== BP2972 – VOC domain-containing protein in Bordetella pertussis ==

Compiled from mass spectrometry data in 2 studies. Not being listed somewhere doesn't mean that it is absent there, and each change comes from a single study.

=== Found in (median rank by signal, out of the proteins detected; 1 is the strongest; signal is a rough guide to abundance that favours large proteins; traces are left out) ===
- cultured cells; rank 1600 of 2300 (1 study)

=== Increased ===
- Bordetella pertussis Tohama I bacterial cells grown in Stainer-Scholte medium; JN1 rplN 5'-UTR mutant vs wild type: 1.8x (n=3)
- Bordetella pertussis Tohama I cells grown in Stainer-Scholte medium; 50 mM MgSO4 modulating conditions vs non-modulating conditions, in wild type: 1.9x (n=5)